Title: Glutathione S-transferase kappa (GSTK1), Canis lupus

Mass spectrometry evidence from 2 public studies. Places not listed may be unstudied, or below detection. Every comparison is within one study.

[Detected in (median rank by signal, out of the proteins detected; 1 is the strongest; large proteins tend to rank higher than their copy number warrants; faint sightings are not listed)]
* endothelial colony-forming cells; rank 1800 of 7200 (1 study)

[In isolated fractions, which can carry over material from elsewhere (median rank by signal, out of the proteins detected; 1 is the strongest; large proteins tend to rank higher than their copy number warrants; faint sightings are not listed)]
* jejunum, mucus; rank 390 of 3500 (1 study)
* duodenum, mucus; rank 390 of 3300 (1 study)
* ileum, mucus; rank 540 of 3100 (1 study)
* cecum, mucus; rank 680 of 2700 (1 study)
* distal colon, mucus; rank 870 of 3600 (1 study)
* proximal colon, mucus; rank 860 of 3200 (1 study)